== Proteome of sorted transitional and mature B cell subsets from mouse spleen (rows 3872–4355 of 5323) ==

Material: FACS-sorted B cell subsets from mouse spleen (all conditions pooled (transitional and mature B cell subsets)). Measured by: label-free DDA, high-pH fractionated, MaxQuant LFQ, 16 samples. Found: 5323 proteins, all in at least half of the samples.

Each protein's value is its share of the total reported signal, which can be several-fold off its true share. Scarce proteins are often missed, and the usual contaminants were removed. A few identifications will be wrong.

rank	gene	share (ppm)	found_in
3872	Sdf2	11	14/16
3873	Acd	11	15/16
3874	Atpaf2	11	16/16
3875	Hmgn1	11	9/16
3876	Mettl26	11	12/16
3877	Tsen34	11	16/16
3878	Mrpl50	11	14/16
3879	Ddx49	11	16/16
3880	Mfsd10	11	15/16
3881	Cnrip1	11	16/16
3882	Selenow	11	11/16
3883	Cert1	11	16/16
3884	Yif1b	11	15/16
3885	H1-6	11	12/16
3886	Cog8	11	16/16
3887	Aamp	11	16/16
3888	Gatb	11	13/16
3889	Ybx3	11	16/16
3890	Atp2c1	11	16/16
3891	Spast	11	15/16
3892	Naa35	11	16/16
3893	Orc4	11	16/16
3894	Wdr73	11	16/16
3895	Mrps16	11	13/16
3896	Dicer1	11	16/16
3897	Fxr2	11	16/16
3898	Lars2	11	16/16
3899	Slc12a9	11	16/16
3900	Sin3b	11	16/16
3901	Kansl1	11	16/16
3902	Tollip	11	16/16
3903	Mtmr6	11	16/16
3904	Glmp	11	16/16
3905	Sfr1	11	15/16
3906	Vps53	11	16/16
3907	Gcdh	11	16/16
3908	Ovca2	11	15/16
3909	Borcs6	11	16/16
3910	Kat5	11	16/16
3911	Atl2	11	16/16
3912	Baz2a	11	15/16
3913	Kif13b	11	16/16
3914	Cox6a1	11	8/16
3915	Wdr7	11	16/16
3916	Nedd1	11	16/16
3917	Poc5	11	16/16
3918	Mcrs1	11	16/16
3919	Rchy1	11	16/16
3920	Runx3	11	13/16
3921	Wdr59	11	16/16
3922	Tbce	11	16/16
3923	Avl9	11	16/16
3924	Tomm40l	11	16/16
3925	Rnf169	11	16/16
3926	Pacsin1	11	8/16
3927	Tab1	11	16/16
3928	Epc1	11	16/16
3929	Bcar3	11	14/16
3930	Dnajb4	11	16/16
3931	Rnpc3	10	16/16
3932	Abhd14b	10	15/16
3933	Hbs1l	10	16/16
3934	Smg7	10	16/16
3935	Parp10	10	16/16
3936	Eif4e2	10	16/16
3937	Tubal3	10	8/16
3938	Hint3	10	14/16
3939	Polr1g	10	15/16
3940	Pou2f1	10	16/16
3941	Rabl6	10	16/16
3942	Fbxo4	10	14/16
3943	Fibp	10	16/16
3944	Tlk2	10	16/16
3945	Nab2	10	9/16
3946	Ift22	10	15/16
3947	Haus6	10	16/16
3948	Dgka	10	15/16
3949	Cenpv	10	15/16
3950	Erlin1	10	16/16
3951	Kdm1b	10	16/16
3952	Tmem165	10	16/16
3953	Rtn4ip1	10	15/16
3954	Orc3	10	16/16
3955	Hspbap1	10	16/16
3956	Dhodh	10	15/16
3957	Sap30l	10	12/16
3958	Arl2	10	16/16
3959	Atp1b1	10	11/16
3960	Ino80c	10	16/16
3961	Bicra	10	16/16
3962	Snx8	10	14/16
3963	Ndufaf7	10	16/16
3964	Lpgat1	10	16/16
3965	Cdc27	10	15/16
3966	Slc39a7	10	15/16
3967	Trmu	10	16/16
3968	Slc25a19	10	16/16
3969	Trmt112	10	13/16
3970	Oxa1l	10	14/16
3971	Lrrk1	10	15/16
3972	Gcfc2	10	16/16
3973	Cdkal1	10	16/16
3974	Cdk19	10	14/16
3975	Ano10	10	16/16
3976	Cnot8	10	16/16
3977	Srp19	10	16/16
3978	Mrpl58	10	16/16
3979	Mrpl2	10	14/16
3980	Hmgxb4	10	16/16
3981	Htatip2	10	16/16
3982	Maip1	10	15/16
3983	Znf865	10	16/16
3984	Polr1e	10	16/16
3985	Prr12	10	16/16
3986	Rab19	10	16/16
3987	Ccdc6	10	16/16
3988	Hycc1	10	16/16
3989	Pnpla7	10	16/16
3990	Kdm6a	10	16/16
3991	Mon1b	10	15/16
3992	Hs1bp3	10	16/16
3993	Commd4	10	16/16
3994	Paxip1	10	16/16
3995	Dda1	10	13/16
3996	Mphosph6	10	16/16
3997	Dnaaf10	10	16/16
3998	Txn2	9.9	13/16
3999	Vamp4	9.9	16/16
4000	Brap	9.9	16/16
4001	Tmem160	9.9	16/16
4002	Pkp1	9.9	14/16
4003	Tinf2	9.9	15/16
4004	Fbxw11	9.9	16/16
4005	Ccdc137	9.9	15/16
4006	Klhdc4	9.9	15/16
4007	Q8VE95	9.9	16/16
4008	Aamdc	9.9	15/16
4009	Stambp	9.8	16/16
4010	Ppp6r2	9.8	16/16
4011	Ranbp10	9.8	14/16
4012	Bltp3b	9.8	16/16
4013	Ttc7a	9.8	16/16
4014	Rusf1	9.8	14/16
4015	Top3b	9.7	16/16
4016	P01801	9.7	14/16
4017	Rimoc1	9.7	16/16
4018	Ulk3	9.7	16/16
4019	Cytip	9.7	16/16
4020	Pikfyve	9.7	16/16
4021	Cnot6l	9.7	16/16
4022	Eif1ad	9.7	16/16
4023	Psmb5	9.7	13/16
4024	Cdyl	9.7	16/16
4025	Banp	9.7	16/16
4026	Prkca	9.7	15/16
4027	Zcchc17	9.6	16/16
4028	Lamtor2	9.6	13/16
4029	Itgb1	9.6	15/16
4030	Dapp1	9.6	16/16
4031	Hk2	9.6	14/16
4032	Med20	9.6	16/16
4033	Pals2	9.6	15/16
4034	Amacr	9.6	11/16
4035	Ncdn	9.6	16/16
4036	C2cd5	9.6	16/16
4037	Cxxc5	9.6	16/16
4038	Usp34	9.5	16/16
4039	Abt1	9.5	16/16
4040	Gadd45gip1	9.5	13/16
4041	Commd8	9.5	16/16
4042	Bcas3	9.5	16/16
4043	Rbl2	9.5	16/16
4044	Adck1	9.5	16/16
4045	Tor1a	9.5	16/16
4046	Brat1	9.4	16/16
4047	Ripk2	9.4	16/16
4048	Kiaa2013	9.4	16/16
4049	Rrp36	9.4	16/16
4050	Use1	9.4	14/16
4051	Setd3	9.4	15/16
4052	Ap2s1	9.4	14/16
4053	Ccdc43	9.4	16/16
4054	Naga	9.3	15/16
4055	Dctn5	9.3	16/16
4056	Atp6v0a2	9.3	16/16
4057	Polr1d	9.3	15/16
4058	Foxred1	9.3	15/16
4059	Crk	9.3	16/16
4060	Nop53	9.3	16/16
4061	Armh3	9.3	16/16
4062	Nanp	9.3	16/16
4063	Rbpj	9.3	12/16
4064	Fhip2a	9.3	16/16
4065	Coil	9.2	16/16
4066	Svil	9.2	13/16
4067	Lrrc57	9.2	16/16
4068	Ptpn7	9.2	16/16
4069	Relb	9.2	16/16
4070	Ttf1	9.2	15/16
4071	Alg1	9.2	15/16
4072	Acot8	9.2	15/16
4073	Cog1	9.2	16/16
4074	Tada1	9.2	15/16
4075	Coq7	9.2	15/16
4076	Praf2	9.2	13/16
4077	Gnl3l	9.2	16/16
4078	Tor1b	9.2	16/16
4079	Ing1	9.1	16/16
4080	Med15	9.1	16/16
4081	Zfyve26	9.1	16/16
4082	Mrpl34	9.1	14/16
4083	Tsc1	9.1	16/16
4084	Yju2	9.1	16/16
4085	Clk3	9.1	16/16
4086	Gpatch1	9.1	16/16
4087	Coq3	9.1	13/16
4088	Trappc2l	9.1	16/16
4089	Scnm1	9.1	16/16
4090	Hdac8	9	16/16
4091	Spn	9	12/16
4092	Nmd3	9	16/16
4093	Coa7	9	12/16
4094	Mrps28	9	15/16
4095	Mrtfb	9	15/16
4096	Zfx	9	16/16
4097	Aida	9	15/16
4098	Tmem106b	9	16/16
4099	Zmym4	9	15/16
4100	Esf1	9	13/16
4101	Rsrc2	9	16/16
4102	Alg8	8.9	16/16
4103	Brms1	8.9	16/16
4104	Card6	8.9	15/16
4105	Stam	8.9	16/16
4106	Mrpl30	8.9	15/16
4107	Msl1	8.9	16/16
4108	Mroh1	8.9	16/16
4109	Aar2	8.9	14/16
4110	Ccnh	8.9	14/16
4111	Tsc2	8.9	16/16
4112	Mfn1	8.8	16/16
4113	Haus5	8.8	16/16
4114	Rpp25l	8.8	13/16
4115	Trappc9	8.8	15/16
4116	Smg9	8.8	16/16
4117	Setd1b	8.8	16/16
4118	Tk2	8.8	13/16
4119	Q80WR5	8.8	14/16
4120	Kifc1	8.8	12/16
4121	Trmt11	8.7	16/16
4122	Dhx40	8.7	15/16
4123	Mtm1	8.7	16/16
4124	Cyb5r4	8.7	16/16
4125	Mknk1	8.7	16/16
4126	Syne1	8.7	16/16
4127	Aldh3b1	8.7	15/16
4128	Dennd1b	8.7	15/16
4129	Cyb5r1	8.7	14/16
4130	Pan2	8.7	16/16
4131	Stk11ip	8.7	14/16
4132	Orc2	8.7	16/16
4133	Q8K039	8.7	16/16
4134	Usp16	8.6	16/16
4135	Cdk17	8.6	15/16
4136	Bicd2	8.6	16/16
4137	Dynlt1	8.6	13/16
4138	Tmbim6	8.6	11/16
4139	Tmem9b	8.6	16/16
4140	Tyw1	8.6	15/16
4141	Card19	8.6	13/16
4142	Mpc1	8.6	10/16
4143	Qtrt2	8.6	15/16
4144	Cox20	8.6	16/16
4145	Tmem168	8.6	16/16
4146	Rbm45	8.6	16/16
4147	Ergic2	8.6	15/16
4148	Ddrgk1	8.6	15/16
4149	Ptrhd1	8.6	16/16
4150	Tdrd3	8.5	10/16
4151	Chmp6	8.5	16/16
4152	Eif2ak2	8.5	15/16
4153	Pex16	8.5	15/16
4154	Ccdc88c	8.5	15/16
4155	Emc4	8.5	11/16
4156	Cog4	8.5	15/16
4157	Ipo8	8.5	16/16
4158	Znf346	8.5	16/16
4159	Gtf2h1	8.5	16/16
4160	Rybp	8.5	14/16
4161	Fig4	8.4	16/16
4162	Scrn3	8.4	13/16
4163	Ahdc1	8.4	15/16
4164	Maea	8.4	16/16
4165	Heatr3	8.4	16/16
4166	Plcg1	8.4	14/16
4167	Pnisr	8.4	14/16
4168	Aff3	8.4	13/16
4169	Ifit3	8.4	14/16
4170	Cryzl2	8.4	16/16
4171	Dpp8	8.4	12/16
4172	Mterf2	8.3	15/16
4173	Tmem126a	8.3	16/16
4174	Trip13	8.3	11/16
4175	St6gal1	8.3	13/16
4176	Adam17	8.3	15/16
4177	Bloc1s4	8.3	14/16
4178	Cabin1	8.3	16/16
4179	Brms1l	8.3	16/16
4180	Ivns1abp	8.3	12/16
4181	Nkrf	8.3	15/16
4182	Mgmt	8.3	13/16
4183	Nrde2	8.3	15/16
4184	Nom1	8.3	13/16
4185	Mtmr14	8.3	16/16
4186	Mettl13	8.3	16/16
4187	Mga	8.3	15/16
4188	Ess2	8.3	16/16
4189	Nsa2	8.3	14/16
4190	Ankmy2	8.2	14/16
4191	Map1lc3b/Map1lc3a	8.2	15/16
4192	Ppm1d	8.2	15/16
4193	Ubap2	8.2	16/16
4194	Med4	8.2	16/16
4195	Pank2	8.2	16/16
4196	Orc5	8.2	15/16
4197	Bcl2	8.2	12/16
4198	Patl1	8.2	13/16
4199	Samsn1	8.2	15/16
4200	Eno3	8.1	12/16
4201	Mrgbp	8.1	15/16
4202	Acsl3	8.1	14/16
4203	Znf771	8.1	14/16
4204	Gpn1	8.1	13/16
4205	Mrpl48	8.1	16/16
4206	Vps37b	8.1	16/16
4207	Fam98c	8.1	14/16
4208	Pctp	8.1	13/16
4209	Guf1	8.1	14/16
4210	Parp4	8.1	13/16
4211	Dynlrb1	8	16/16
4212	mt-Nd2	8	15/16
4213	Elp4	8	16/16
4214	Eef1akmt2	8	16/16
4215	Alg10b	8	15/16
4216	Gpaa1	8	13/16
4217	Eaf1	8	15/16
4218	Hps3	8	15/16
4219	Bsdc1	8	16/16
4220	Zbtb14	8	15/16
4221	Pfkfb4	8	12/16
4222	Znf280c	8	14/16
4223	Pon3	7.9	14/16
4224	Glul	7.9	15/16
4225	Q3UE31	7.9	16/16
4226	Tspan13	7.9	13/16
4227	Tbc1d10b	7.9	16/16
4228	Mtf2	7.9	15/16
4229	Naglu	7.9	14/16
4230	Rab2b	7.9	13/16
4231	Crbn	7.9	16/16
4232	Dlg1	7.9	16/16
4233	Pex19	7.9	8/16
4234	Sco1	7.8	15/16
4235	Tbck	7.8	16/16
4236	Zbtb1	7.8	16/16
4237	Abhd10	7.8	16/16
4238	Klhl6	7.8	15/16
4239	Cep350	7.8	13/16
4240	Haus3	7.8	15/16
4241	Chchd6	7.8	14/16
4242	Srd5a3	7.8	14/16
4243	Chmp5	7.8	12/16
4244	Tubgcp4	7.8	16/16
4245	Abr	7.8	15/16
4246	Cox15	7.8	16/16
4247	Fbxl20	7.8	13/16
4248	Thap12	7.8	16/16
4249	Slc29a3	7.8	14/16
4250	Glrx5	7.8	16/16
4251	Mrps12	7.7	13/16
4252	Ube2f	7.7	15/16
4253	Rfxap	7.7	16/16
4254	Fra10ac1	7.7	12/16
4255	Phax	7.7	14/16
4256	Tle4	7.7	13/16
4257	Mrpl55	7.7	14/16
4258	Spty2d1	7.7	15/16
4259	Stx18	7.7	16/16
4260	Dennd2d	7.6	12/16
4261	Fbxo3	7.6	15/16
4262	Ythdf1	7.6	16/16
4263	Tcf20	7.6	11/16
4264	Txndc9	7.6	15/16
4265	Zfand2b	7.6	16/16
4266	Naa30	7.6	16/16
4267	Ccdc90b	7.6	14/16
4268	Atg16l1	7.6	14/16
4269	Tank	7.6	12/16
4270	Ankzf1	7.6	13/16
4271	Lclat1	7.6	16/16
4272	Gpcpd1	7.6	15/16
4273	Gabarap	7.6	11/16
4274	Gigyf1	7.6	15/16
4275	Fsaf1	7.5	14/16
4276	Nudt15	7.5	13/16
4277	Uvssa	7.5	14/16
4278	Echdc1	7.5	13/16
4279	Ftsj1	7.5	10/16
4280	Ssh1	7.5	13/16
4281	Cdk1	7.5	11/16
4282	Slc2a1	7.5	13/16
4283	Dennd4a	7.5	15/16
4284	Ppfia1	7.5	16/16
4285	Slc30a5	7.4	16/16
4286	Ankrd10	7.4	15/16
4287	Impa2	7.4	14/16
4288	Ell3	7.4	15/16
4289	Dapk3	7.4	16/16
4290	Yipf3	7.4	12/16
4291	Slc25a51	7.4	13/16
4292	Mif4gd	7.4	15/16
4293	Alg11	7.4	14/16
4294	Impdh1	7.4	14/16
4295	Sgf29	7.4	15/16
4296	Pde6d	7.3	12/16
4297	Dync1li2	7.3	16/16
4298	Tatdn1	7.3	16/16
4299	Fam98a	7.3	16/16
4300	Washc3	7.3	15/16
4301	Gosr2	7.3	9/16
4302	Phf20l1	7.3	16/16
4303	Zfand6	7.3	15/16
4304	Kmt5c	7.3	16/16
4305	Stx16	7.3	16/16
4306	Tfb1m	7.3	14/16
4307	L2hgdh	7.3	16/16
4308	Cox17	7.2	13/16
4309	Fbxl8	7.2	13/16
4310	Atp11c	7.2	16/16
4311	Timm22	7.2	15/16
4312	Erlec1	7.2	15/16
4313	Lcmt1	7.2	15/16
4314	Dennd6a	7.2	16/16
4315	Mrpl20	7.2	16/16
4316	Entpd5	7.2	13/16
4317	Sun1	7.2	16/16
4318	Cc2d1a	7.2	14/16
4319	Cog6	7.2	15/16
4320	Cars2	7.2	15/16
4321	Abhd16a	7.2	14/16
4322	Tdp2	7.2	16/16
4323	Dcp2	7.2	16/16
4324	Zmym3	7.1	15/16
4325	Ap5z1	7.1	14/16
4326	Paxx	7.1	14/16
4327	Caap1	7.1	16/16
4328	Pex5	7.1	15/16
4329	Rdh13	7.1	14/16
4330	Ecd	7.1	14/16
4331	Dennd4c	7.1	16/16
4332	Lmf1	7.1	16/16
4333	Rreb1	7.1	13/16
4334	Nfu1	7.1	14/16
4335	Polr2m	7.1	15/16
4336	Tarbp1	7.1	13/16
4337	Thumpd2	7	15/16
4338	Eri3	7	14/16
4339	Zdhhc13	7	16/16
4340	Mrps21	7	14/16
4341	L3mbtl3	7	13/16
4342	Mmab	7	15/16
4343	Pip5k1c	7	16/16
4344	Wdr45b	7	15/16
4345	Asah1	7	15/16
4346	Commd3	6.9	15/16
4347	Padi2	6.9	13/16
4348	Agpat1	6.9	9/16
4349	Setdb2	6.9	15/16
4350	Uros	6.9	16/16
4351	Cep41	6.9	16/16
4352	Ttc4	6.9	16/16
4353	Hps5	6.9	16/16
4354	Mitd1	6.9	16/16
4355	Dph2	6.9	16/16